== fxyd6l (FXYD domain-containing ion transport regulator), Danio rerio ==

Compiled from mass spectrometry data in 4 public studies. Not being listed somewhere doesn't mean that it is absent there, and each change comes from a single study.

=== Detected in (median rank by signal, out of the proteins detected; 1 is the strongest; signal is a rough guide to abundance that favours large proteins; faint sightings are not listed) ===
- endothelial cells | #700 of 2000 (1 study)
- larval trunk | #1300 of 5700 (1 study)
- larva | #2600 of 6000 (1 study)
- embryo | #3000 of 7700 (1 study)